GC, Vitamin D-binding protein in Gallus gallus

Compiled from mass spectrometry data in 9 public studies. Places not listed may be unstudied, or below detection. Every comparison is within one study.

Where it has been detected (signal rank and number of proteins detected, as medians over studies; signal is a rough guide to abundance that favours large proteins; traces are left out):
blood plasma [no. 20 of 410 (2 studies, 20 to 21)]
breast muscle [no. 140 of 400 (1 study)]
bursa of Fabricius (Gallus gallus with Reticuloendotheliosis virus) [no. 700 of 5600 (1 study)]
liver [no. 830 of 5300 (1 study)]
brain [no. 1000 of 6300 (1 study)]
skeletal muscle [no. 420 of 1000 (1 study)]

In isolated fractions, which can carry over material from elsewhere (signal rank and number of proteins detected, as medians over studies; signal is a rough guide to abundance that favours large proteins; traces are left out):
egg yolk, extracellular vesicles [no. 53 of 490 (1 study)]

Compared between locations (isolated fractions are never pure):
migrasomes (collagen) vs cell body — Gallus gallus embryo cells — 3.6-fold higher (n=3)